Solanum lycopersicum Acidic 27 kDa endochitinase (CHI17)

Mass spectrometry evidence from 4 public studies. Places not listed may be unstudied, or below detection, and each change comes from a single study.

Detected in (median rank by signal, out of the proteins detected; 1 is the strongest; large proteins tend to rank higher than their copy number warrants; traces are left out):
- xylem sap (Solanum lycopersicum with Fusarium oxysporum) | no. 72 of 360 (1 study)
- xylem sap | no. 79 of 340 (1 study)
- leaf | no. 1400 of 2100 (1 study)

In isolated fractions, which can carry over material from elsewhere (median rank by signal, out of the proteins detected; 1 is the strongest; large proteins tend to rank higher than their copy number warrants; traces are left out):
- phloem exudate | no. 150 of 1900 (1 study)
- leaf, apoplast | no. 98 of 520 (1 study)